## Lactococcus lactis pyk (Pyruvate kinase)

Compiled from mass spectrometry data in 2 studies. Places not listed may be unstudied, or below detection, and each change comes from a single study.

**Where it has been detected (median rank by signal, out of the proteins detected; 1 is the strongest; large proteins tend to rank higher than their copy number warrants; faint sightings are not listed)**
- cultured cells: no. 62 of 1000 (1 study)
- fermented sausage (Sus scrofa with Lactococcus lactis): no. 1000 of 1900 (1 study)

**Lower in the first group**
- pH 8 vs pH 6 — Lactococcus lactis subsp. lactis biovar diacetylactis FM03 cells from lactose-limited chemostats — 1.7× (n=4)